**Metabolites identified in a cell pellet extract of the cyanobacterium Synechococcus sp. PCC 7502**

Synechococcus sp. PCC 7502 is a cyanobacterial strain maintained in culture collections. Its cultured cells were pelleted and extracted for reversed-phase LC-MS/MS. The work was part of a screen of cyanobacterial extracts for molecules that bind chymotrypsin. Names were assigned by matching fragment spectra to libraries.

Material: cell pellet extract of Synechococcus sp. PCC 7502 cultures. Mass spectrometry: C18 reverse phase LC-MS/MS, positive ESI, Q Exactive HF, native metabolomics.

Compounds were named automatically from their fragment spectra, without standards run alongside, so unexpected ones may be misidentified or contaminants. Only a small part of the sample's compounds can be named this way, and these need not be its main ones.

- Arginine
- Biopterin
- Ergothioneine
- Lumazine
- Lumichrome
- N-Acetylglutamic acid

Arginine and N-acetylglutamic acid were both matched; N-acetylglutamate is the first intermediate of bacterial arginine biosynthesis. Lumazine, lumichrome and biopterin belong to the pteridine and flavin families.